== 551922, NPC intracellular cholesterol transporter 2 homolog a in Apis mellifera ==

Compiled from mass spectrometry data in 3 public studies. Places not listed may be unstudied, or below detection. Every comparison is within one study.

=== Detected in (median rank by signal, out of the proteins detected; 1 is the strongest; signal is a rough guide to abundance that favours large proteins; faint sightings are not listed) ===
• venom	no. 120 of 450 (1 study)
• sperm	no. 470 of 3400 (1 study)
• whole body	no. 340 of 1700 (1 study)